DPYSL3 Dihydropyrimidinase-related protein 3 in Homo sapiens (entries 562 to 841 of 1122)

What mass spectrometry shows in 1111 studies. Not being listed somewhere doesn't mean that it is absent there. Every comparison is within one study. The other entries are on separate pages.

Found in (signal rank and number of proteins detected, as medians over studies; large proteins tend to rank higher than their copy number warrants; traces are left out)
• 293T cells (Homo sapiens with Severe acute respiratory syndrome coronavirus 2) | no. 2000 of 7600 (1 study)
• A375R cells | no. 1800 of 5600 (1 study)
• kidney | no. 1300 of 3100 (8 studies, middle half 1100 to 1500)
• HSMM-C3 cells | no. 1500 of 4100 (1 study)
• SGBS preadipocytes | no. 1200 of 2600 (1 study)
• Caco-2 cells (Homo sapiens with Severe acute respiratory syndrome coronavirus 2) | no. 1700 of 5100 (4 studies, 500 to 2700)
• LS180 cells | no. 2500 of 11000 (1 study)
• UM-UC-3 cells | no. 1600 of 4100 (2 studies, 1400 to 1700)
• Capan-2 cells | no. 1500 of 3700 (2 studies, 1300 to 1600)
• Huh7 xenograft tumor (Homo sapiens with Mus musculus) | no. 1600 of 4400 (1 study)
• SIG-M5 cells | no. 1900 of 5800 (1 study)
• HEK293T cells | no. 1900 of 6100 (22 studies, middle half 1200 to 3000)
• cultured adipocytes | no. 1900 of 6000 (1 study)
• SCC61 cells | no. 1400 of 3300 (1 study)
• leukemic stem/progenitor cells | no. 2200 of 7800 (1 study)
• Expi293F cells | no. 1500 of 3400 (1 study)
• UPMD2 cells | no. 1400 of 3200 (1 study)
• tear fluid | no. 1400 of 3100 (4 studies, 1100 to 1700)
• intracellular in epithelial cells (Pseudomonas aeruginosa with Homo sapiens) | no. 1700 of 4200 (1 study)
• PEO1 cells | no. 2100 of 6300 (1 study)
• HaCaT cells (Homo sapiens with Human alphaherpesvirus 1) | no. 2000 of 5800 (1 study)
• limbal epithelial stem cells | no. 1700 of 4100 (1 study)
• CuFi-5 cells | no. 1600 of 3700 (1 study)
• air-liquid interface bronchial epithelial cultures (Homo sapiens with Rhinovirus C) | no. 1200 of 1900 (1 study)
• A549 cells (Homo sapiens with Influenza B virus) | no. 2000 of 5300 (1 study)
• prostate tumor orthograft (Homo sapiens with Mus musculus) | no. 1500 of 3000 (1 study)
• SK-MEL-28 cells | no. 2900 of 11000 (1 study)
• LNCaP AI cells | no. 2300 of 6700 (1 study)
• SK-HEP-1 cells | no. 1700 of 3600 (1 study)
• RD cells | no. 2500 of 7700 (2 studies, 2300 to 2700)
• MKN45 cells | no. 1400 of 2400 (1 study)
• cultured cancer cells | no. 2700 of 8300 (1 study)
• naive pluripotent stem cells | no. 2000 of 4300 (1 study)
• myospheres | no. 1500 of 2500 (1 study)
• PANC-1 cells | no. 1400 of 2100 (3 studies, 1200 to 3400)
• vertebra | no. 2300 of 5700 (1 study)
• SD-1 cells | no. 2300 of 5700 (1 study)
• alveolar type 2 epithelial cells | no. 1600 of 2600 (1 study)
• HPAF-II cells | no. 1600 of 2700 (1 study)
• entorhinal cortex | no. 2200 of 4800 (1 study)
• SU.86.86 cells | no. 2800 of 7900 (1 study)
• 2-cell embryo | no. 2500 of 6100 (1 study)
• pelvis | no. 2300 of 5400 (1 study)
• UMRC-2 cells | no. 1600 of 2400 (1 study)
• gastric cancer cell lines | no. 2800 of 7500 (1 study)
• N/TERT keratinocytes | no. 2200 of 4700 (1 study)
• exocrine pancreas | no. 2500 of 5800 (2 studies, 2100 to 2900)
• colon cancer cells | no. 2600 of 6100 (1 study)
• epithelial cells | no. 1800 of 2900 (1 study)
• prostate cancer cells | no. 3100 of 8400 (2 studies, 2200 to 4000)
• A549 cells (Homo sapiens with Influenza A virus) | no. 2500 of 5600 (3 studies, 1300 to 3100)
• blastocyst | no. 2600 of 5800 (1 study)
• trophectoderm-like cells | no. 3200 of 8600 (1 study)
• THP-1 macrophages (Homo sapiens with Vaccinia virus) | no. 2900 of 7200 (1 study)
• JSQ-3 cells | no. 2000 of 3300 (1 study)
• cultured breast cell line | no. 2900 of 6900 (1 study)
• H226 cells | no. 2000 of 3100 (1 study)
• pancreatic cancer cell lines | no. 2100 of 3500 (1 study)
• epidermis | no. 1800 of 2600 (1 study)
• Caco-2 cells | no. 2600 of 5200 (5 studies, 480 to 3300)
• MDA-MB-468 cells | no. 3900 of 11000 (1 study)
• BT-474 cells | no. 3000 of 6100 (3 studies, 900 to 3900)
• OPM-2 cells | no. 3500 of 8100 (1 study)
• MEL202 R625G-DEG cells | no. 3500 of 7900 (1 study)
• urothelial tumor cells | no. 2400 of 3700 (1 study)
• colon goblet cells | no. 3200 of 6800 (1 study)
• germinal vesicle oocytes | no. 3100 of 6000 (1 study)
• urothelial tumoroids | no. 2500 of 3800 (1 study)
• bronchoalveolar lavage fluid | no. 2700 of 4600 (1 study)
• RKO cells | no. 2900 of 5100 (2 studies, 1700 to 4100)
• ML-2 cells | no. 3100 of 5800 (1 study)
• HEK293T cells (Homo sapiens with Severe acute respiratory syndrome coronavirus 2) | no. 2900 of 5200 (1 study)
• SET-2 cells | no. 3100 of 5900 (1 study)
• jejunal enteroids | no. 3400 of 6700 (1 study)
• SUM159PT cells | no. 3200 of 5800 (2 studies, 2200 to 4200)
• MM6 cells | no. 3300 of 5900 (1 study)
• nasal epithelium ALI culture | no. 2800 of 4300 (1 study)
• NCI-H929 cells | no. 3900 of 8500 (1 study)
• Mono-Mac-6 cells | no. 3300 of 6000 (1 study)
• trophoblast stem cells | no. 2800 of 4400 (1 study)
• luminal progenitor cells | no. 3300 of 5800 (1 study)
• RH36 cells | no. 2800 of 4300 (1 study)
• HAP1 cells | no. 3700 of 7200 (6 studies, 890 to 4800)
• AML cells | no. 3300 of 5700 (1 study)
• NCI-H1975 cells | no. 3200 of 5500 (2 studies, 1100 to 5400)
• nasal epithelium ALI culture (Homo sapiens with Severe acute respiratory syndrome coronavirus 2) | no. 2900 of 4300 (1 study)
• LNCaP cells | no. 3600 of 6400 (4 studies, 2800 to 4700)
• THP-1 cells | no. 3500 of 6100 (2 studies, 3400 to 3600)
• KG-1a cells | no. 3600 of 6000 (1 study)
• N/TERT-1 keratinocytes | no. 4000 of 6900 (1 study)
• colon organoids | no. 4200 of 7500 (1 study)
• microglia | no. 4200 of 7200 (1 study)
• A549-ACE2 cells (Homo sapiens with Severe acute respiratory syndrome coronavirus 2) | no. 3800 of 5700 (1 study)
• NB4 cells | no. 4100 of 6000 (1 study)
• MFM223 and MDA-MB-231 cells | no. 4800 of 6900 (1 study)

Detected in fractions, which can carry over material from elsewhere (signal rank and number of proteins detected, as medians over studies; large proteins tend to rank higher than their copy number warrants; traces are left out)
• fetal cortex cerebroids, cellular CHAPS-soluble fraction | no. 13 of 2700 (1 study)
• iPSC-derived astrocytes, extracellular vesicles | no. 26 of 3600 (1 study)
• iPSC-derived astrocytes, extracellular vesicles (Homo sapiens with JC polyomavirus) | no. 28 of 3600 (1 study)
• iPSC-derived astrocytes, culture medium | no. 38 of 3100 (1 study)
• Brodmann area 39 cortex, sarkosyl-insoluble fraction | no. 24 of 1200 (1 study)
• SUIT-2 cells, culture medium | no. 31 of 1900 (1 study)
• spinal cord, synaptoneurosomes | no. 55 of 5500 (1 study)
• SH-SY5Y cells, mitochondria | no. 41 of 3000 (1 study)
• fibroblasts, cytosol | no. 67 of 6100 (1 study)
• retina, lysis buffer extract | no. 59 of 4400 (1 study)
• fibroblasts, cytosol (Homo sapiens with Murine respirovirus) | no. 71 of 5900 (1 study)
• retina, extracellular vesicles | no. 40 of 1300 (1 study)
• fetal cortex cerebroids, soluble ECM fraction | no. 61 of 2800 (1 study)
• dermal fibroblasts, extracellular matrix | no. 44 of 1400 (1 study)
• iPSC-derived cortical neurons, insoluble fraction | no. 72 of 3200 (1 study)
• angular gyrus, sarkosyl-insoluble fraction | no. 120 of 7500 (1 study)
• retina, RIPA buffer extract | no. 94 of 4600 (1 study)
• prefrontal cortex, extracellular vesicles | no. 41 of 820 (1 study)
• spinal microtissues, culture medium | no. 43 of 830 (1 study)
• NCI-H2081 cells, culture medium | no. 58 of 1400 (1 study)
• skin fibroblasts, extracellular vesicles | no. 36 of 520 (1 study)
• cerebral organoids, extracellular vesicles | no. 57 of 1300 (1 study)
• brain, extracellular vesicles | no. 81 of 2400 (2 studies, 71 to 91)
• LS1034 cells, culture medium | no. 130 of 5700 (1 study)
• caudate nucleus, extracellular vesicles | no. 57 of 840 (1 study)
• HUVEC, culture medium | no. 110 of 3100 (1 study)
• hippocampus, extracellular vesicles | no. 68 of 870 (1 study)
• pancreatic cancer cells, culture medium | no. 89 of 1300 (1 study)
• cingulate gyrus, sarkosyl-insoluble fraction | no. 84 of 1100 (1 study)
• aortic valve, extracellular vesicles | no. 77 of 900 (1 study)
• brain, total lysate | no. 92 of 1100 (1 study)
• aorta, heparin cation exchange peak | no. 120 of 1900 (1 study)
• spinal cord, insoluble fraction | no. 76 of 690 (1 study)
• aorta, anion exchange late peak | no. 100 of 1200 (1 study)
• hippocampus, lysis buffer extract | no. 220 of 4300 (1 study)
• foreskin fibroblasts, cytoplasm | no. 260 of 5900 (1 study)
• aorta, whole extract | no. 120 of 1200 (1 study)
• virions (Human betaherpesvirus 5 with Homo sapiens) | no. 190 of 2800 (1 study)
• appendix, lysosome-enriched fraction | no. 170 of 2100 (1 study)
• fetal cortex cerebroids, insoluble extracellular matrix fraction | no. 180 of 2500 (1 study)
• prefrontal cortex, small extracellular vesicles | no. 77 of 440 (1 study)
• HCC4018 cells, culture medium | no. 150 of 1500 (1 study)
• frontal cortex, high-speed pellet | no. 130 of 1100 (1 study)
• aorta, anion exchange early peak | no. 130 of 1200 (1 study)
• white matter, extracellular vesicles | no. 230 of 3500 (1 study)
• induced pluripotent stem cells, culture medium | no. 160 of 1600 (1 study)
• angular gyrus, Sarkosyl-soluble fraction | no. 250 of 4000 (1 study)
• aortic valve, core matrisome extract | no. 110 of 740 (1 study)
• frontal cortex, aggregate-depleted supernatant | no. 160 of 1500 (1 study)
• pancreatic cancer stem cells, culture medium | no. 160 of 1400 (1 study)
• glioblastoma cells, culture medium | no. 210 of 2400 (1 study)
• middle frontal gyrus, membranes | no. 180 of 1700 (1 study)
• skin, cellular extract | no. 170 of 1500 (1 study)
• brain tumor, extracellular matrix | no. 86 of 340 (1 study)
• carotid atherosclerotic plaque, extracellular vesicles | no. 160 of 980 (2 studies, 140 to 180)
• amniotic epithelial cells, culture medium | no. 160 of 890 (1 study)
• dermis, salt-extractable matrix | no. 140 of 640 (1 study)
• brain microvascular endothelial cells, extracellular vesicles | no. 260 of 2200 (2 studies, 250 to 260)
• vascular smooth muscle cells, extracellular matrix | no. 120 of 480 (1 study)
• HUVEC, extracellular matrix deposit | no. 240 of 1700 (1 study)
• Man-13 embryonic stem cells, culture medium | no. 280 of 2300 (1 study)
• N/TERT keratinocytes, culture medium | no. 160 of 740 (1 study)
• cardiac progenitor cells, extracellular vesicles | no. 190 of 1100 (1 study)
• amniotic mesenchymal stem cells, culture medium | no. 190 of 970 (1 study)
• SH-SY5Y cells, plasma membrane | no. 420 of 4600 (1 study)
• hippocampus, RIPA buffer extract | no. 400 of 4200 (1 study)
• brain, sarkosyl-insoluble fraction | no. 330 of 2500 (1 study)
• NBL-S cells, plasma membrane | no. 460 of 4800 (1 study)
• HBEC34-KT cells, culture medium | no. 250 of 1400 (1 study)
• ASC52telo cells, extracellular vesicles | no. 420 of 3700 (1 study)
• H69AR cells, membranes | no. 200 of 830 (1 study)
• cerebral cortex, synaptoneurosomes | no. 520 of 5400 (1 study)
• iPSC-derived motor neurons, synaptosomes | no. 410 of 3300 (1 study)
• dental pulp stem cells, culture medium | no. 340 of 2300 (1 study)
• HEK293F cells, cytoplasm | no. 540 of 5700 (1 study)
• prefrontal cortex, large extracellular vesicles | no. 230 of 1100 (1 study)
• cerebral cortex, synaptosomes | no. 220 of 840 (1 study)
• trophectoderm stem cells, extracellular vesicles | no. 360 of 2300 (1 study)
• placenta, extracellular matrix | no. 260 of 1100 (1 study)
• breast adipose tissue, extracellular vesicles | no. 370 of 2300 (1 study)
• fibroblasts, organelles (Homo sapiens with Murine respirovirus) | no. 650 of 6700 (1 study)
• substantia nigra, neuromelanin granules | no. 340 of 1800 (1 study)
• trophectoderm stem cells, cell surface | no. 260 of 1000 (1 study)
• HPDE cells, culture medium | no. 360 of 2000 (1 study)
• kidney organoids, cellular fraction | no. 550 of 4100 (1 study)
• cancer-associated myofibroblasts, culture medium | no. 280 of 1000 (1 study)
• seminal plasma, extracellular vesicles | no. 420 of 2200 (1 study)
• cerebral cortex, microvessels | no. 690 of 6100 (1 study)
• bone marrow mesenchymal stromal cells, culture medium | no. 400 of 1900 (1 study)
• substantia nigra pars compacta, neuromelanin granules | no. 320 of 1200 (1 study)
• neuroblastoma tumoroids, culture medium | no. 340 of 1200 (1 study)
• fibroblasts, organelles | no. 810 of 6700 (1 study)
• frontal cortex, sarkosyl-insoluble fraction | no. 470 of 2100 (1 study)
• HEK293 cells, culture medium | no. 530 of 2500 (1 study)
• NCCIT cells, membranes | no. 620 of 3400 (1 study)
• cancer-associated fibroblasts, culture medium | no. 680 of 4100 (1 study)
• lung, soluble fraction | no. 520 of 2300 (1 study)
• SH-SY5Y cells, cell surface | no. 540 of 2300 (1 study)
• kidney organoids, extracellular matrix | no. 670 of 3500 (1 study)
• iPSC-derived cardiomyocytes, culture medium | no. 450 of 1500 (1 study)
• RPE1 cells, DNA-protein cross-links | no. 540 of 2200 (1 study)
• engineered vascular tissue, ECM-enriched extract (guanidine) | no. 1100 of 7800 (1 study)
• HS-5 cells, culture medium | no. 540 of 1900 (1 study)
• IMR-90 cells, soluble fraction | no. 1000 of 7100 (1 study)
• AC16 cells, extracellular vesicles | no. 560 of 2000 (1 study)
• iPSC-derived cardiac fibroblast matrix, decellularized extracellular matrix | no. 950 of 5700 (1 study)
• lung cancer cell lines, culture medium | no. 820 of 4100 (1 study)
• myotubes, culture medium | no. 640 of 2500 (1 study)
• fibroblasts, nucleus (Homo sapiens with Murine respirovirus) | no. 1100 of 6600 (1 study)
• HEK293F cells, cytosol | no. 750 of 2900 (1 study)
• HEK293 cells, cytosol | no. 830 of 3500 (1 study)
• umbilical vein endothelial cells, mitochondria (Homo sapiens with Acinetobacter baumannii) | no. 730 of 2600 (1 study)
• ascites, extracellular vesicles | no. 800 of 2900 (1 study)
• induced pluripotent stem cells, mitochondria-enriched membranes | no. 860 of 3300 (1 study)
• engineered vascular tissue, soluble extract | no. 1400 of 8100 (1 study)
• SK-N-BE(2)-C cells, plasma membrane | no. 1100 of 4900 (1 study)
• pancreatic cancer cell lines, culture medium | no. 1000 of 4100 (1 study)
• U2OS cells, mitochondrial membranes | no. 950 of 3600 (1 study)
• colorectal cancer cell lines, culture medium | no. 1000 of 4100 (1 study)
• NGP cells, plasma membrane | no. 1200 of 5500 (1 study)
• glioblastoma cells, mitochondria-associated membranes | no. 1400 of 7500 (1 study)
• brain white matter, myelin | no. 1100 of 4600 (1 study)
• HEK293 cells, soluble fraction | no. 1100 of 4300 (1 study)
• neuroblastoma xenograft, plasma membrane | no. 1200 of 4400 (1 study)
• naive pluripotent stem cells, chromatin | no. 1500 of 5600 (1 study)
• IMR-90 cells, insoluble fraction | no. 2200 of 7300 (1 study)

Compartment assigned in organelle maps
• cytosol | U2OS cells, SGBS adipocytes, SGBS preadipocytes, iNeurons, HaCaT cells, A549 cells
• cytoplasm | MRC-5 cells, liver

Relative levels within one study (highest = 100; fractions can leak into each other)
• kidney cancer cell lines 100, thyroid cancer cells 96, central nervous system cancer cell lines 90, autonomic ganglia cancer cell lines 80, down to soft tissue cancer cell lines 8
• HCC1187 cells 100, HCC1569 cells 61, HCC70 cells 46, BT-549 cells 31, down to LCC2 cells 17
• HCC2157 cells 100, HCC1599 cells 75, SUM185PE cells 31, BT-549 cells 28, down to MDA-MB-468 cells 20
• cortical neurons 100, induced pluripotent stem cells 17, neural progenitor cells 6
• hepatic stellate cells 100, liver sinusoidal endothelial cells 28, hepatocytes 9, Kupffer cells 8
• embryoid bodies 100, induced pluripotent stem cells 79, foreskin fibroblasts 45
• induced pluripotent stem cells 100, HT-29 cells 8, RKO cells 7
• embryonic stem cells 100, embryoid bodies 84, foreskin fibroblasts 46
• embryonic stem cells 100, embryoid bodies 72, foreskin fibroblasts 51
• OCI-AML5 cells 100, SKM-1 cells 87, RS4;11 cells 68, MOLM-13 cells 42, down to Kasumi-1 cells 1
• RPMI-7951 cells 100, SK-MEL-1 cells 21, G-361 cells 16, A375 cells 13, down to SH-4 cells 9
• SEM cells 100, HAL-01 cells 42, RCH-ACV cells 27, COG-LL-394h cells 27, down to KARPAS-45 cells 13
• TT cells 100, COR-L24 cells 88, KYSE-270 cells 7, SU.86.86 cells 4
• embryonic stem cells 100, foreskin fibroblasts 46, 2102Ep cells 33
• fibroblastic foci 100, mature scar 48, lung alveoli 32
• HFE cells 100, MKN cells 11, NUGC cells 1
• fractions of trophectoderm stem cells: whole 100, extracellular vesicles 70, nanovesicles 18
• SK-N-AS cells 100, Jurkat cells 14, CAL-33 cells 8, HEK293T cells 5
• skull 100, vertebra 40, pelvis 39
• stromal vascular fraction 100, white adipose tissue 48, adipocytes 8
• RPE1 cells 100, U2OS cells 48, HCT116 cells 15, HEK293T cells 5
• SNU-387 cells 100, HuH-6 cells 48, SNU-182 cells 17, HLF cells 16, down to PLC/PRF/5 cells 2
• LPS141 cells 100, SK-MEL-147 cells 75, SK-MEL-2 cells 67, BLM cells 37, down to NCI-H2030 cells 2
• SW1990 cells 100, HPAC cells 38, AsPC-1 cells 1, MIA PaCa-2 cells 1
• GAMG cells 100, U2OS cells 46, HEK293 cells 43, HepG2 cells 21, down to K562 cells 1
• SNU-387 cells 100, Huh-6 cells 48, PH5CH-LTm cells 18, SNU-182 cells 17, down to PLC/PRF/5 cells 2
• SH-SY5Y cells 100, NLF cells 35, NBL-S cells 25
• GIN8 cells 100, astrocytes 98, GIN28 cells 69, GIN31 cells 37
• GIN8 cells membranes 100, astrocytes membranes 80, GIN28 cells membranes 67, GIN31 cells membranes 22
• pancreatic stellate cells 100, PANC-1 and stellate cell co-culture 14
• pancreatic stellate cells 100, PANC-1 and stellate cell co-culture 20
• KURAMOCHI cells 100, SK-OV-3 cells 94, JHOC-5 cells 59, ES-2 cells 34
• gastric tumor stroma 100, gastric tumor tissue immune cells 26, gastric tumor tissue 7
• fractions of neural stem cells: cytosol 100, whole 86, nucleus 27

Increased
• PRDX6 knockdown vs control siRNA, in human A549 lung carcinoma cells: 2-fold (n=3)
• PRDX6 knockdown vs control siRNA, both with 4 Gy ionizing radiation, in human A549 lung carcinoma cells: 1.7-fold (n=3)
• doxycycline-induced EWSR1-FLI1 knockdown vs untreated, in human A673 Ewing sarcoma cells with doxycycline-inducible EWSR1-FLI1 shRNA: 2.3-fold (n=3)
• TGF-β1 (2 ng/ml, days 7-13) vs untreated, both at day 13, in primary human alveolar type 2 epithelial cells cultured in decellularized human lung slices (newly synthesized proteins): 7.7-fold (n=4)
• IPF normal-appearing alveoli vs nonfibrotic control alveoli, in laser-capture microdissected formalin-fixed lung tissue from humans: 1.8-fold (n=11)
• term vs second trimester gestation, in extracellular vesicles isolated from human amniotic fluid: 2.9-fold (n=6)
• ulcerative colitis affected area vs control, in ascending colon biopsies from pediatric patients: 1.9-fold (n=30)
• SARS-CoV-2 infection (24 h) vs mock, in human Calu-3 cells: 1.5-fold (n=3)
• development group (neonates and infants) vs children and adults, in brain microvessels isolated from post-mortem human cortex: 2.9-fold (n=10)
• day 43 vs day 0 of differentiation, in human cerebral organoids derived from stem cells: 1.7-fold (n=4)
• day 70 vs day 0 of differentiation, in human cerebral organoids derived from stem cells: 2.9-fold (n=4)
• day 120 vs day 0 of differentiation, in human cerebral organoids derived from stem cells: 3.1-fold (n=4)
• doxycycline-induced EWSR1-FLI1 knockdown vs untreated, in human CHLA-10 Ewing sarcoma cells with doxycycline-inducible EWSR1-FLI1 shRNA: 1.8-fold (n=3)
• doxycycline-induced EWSR1-ERG knockdown vs untreated, in human CHLA-25 Ewing sarcoma cells with doxycycline-inducible EWSR1-ERG shRNA: 1.6-fold (n=3)
• colorectal cancer vs adenoma, in colorectal carcinoma tissue vs colorectal adenoma tissue: 2.8-fold (n=30)
• neurons vs neural progenitor cells, in cortical neurons differentiated from human induced pluripotent stem cells vs neural progenitor cells differentiated from human induced pluripotent stem cells: 15-fold (n=6)
• cortical organoids (IDMA medium) vs undifferentiated iPSCs, in 10-week cortical organoids differentiated from human induced pluripotent stem cells vs human induced pluripotent stem cells (UCLiOO017-A-1 line): 4.2-fold (n=3)
• cortical organoids (BrainPhys medium) vs undifferentiated iPSCs, in 10-week cortical organoids differentiated from human induced pluripotent stem cells vs human induced pluripotent stem cells (UCLiOO017-A-1 line): 3.1-fold (n=3)
• 14 days of differentiation (PBS) vs undifferentiated, in human neural stem cells differentiated in culture for 14 days vs human neural stem cells in culture: 2.7-fold (n=3)
• 30 days of differentiation vs undifferentiated stem cells, in human neocortex-derived neuroepithelial stem cell cultures: 3.2-fold (n=3)
• 60 days of differentiation vs undifferentiated stem cells, in human neocortex-derived neuroepithelial stem cell cultures: 2.2-fold (n=3)
• 90 days of differentiation vs undifferentiated stem cells, in human neocortex-derived neuroepithelial stem cell cultures: 2.2-fold (n=3)
• 120 days of differentiation vs undifferentiated stem cells, in human neocortex-derived neuroepithelial stem cell cultures: 5.2-fold (n=2)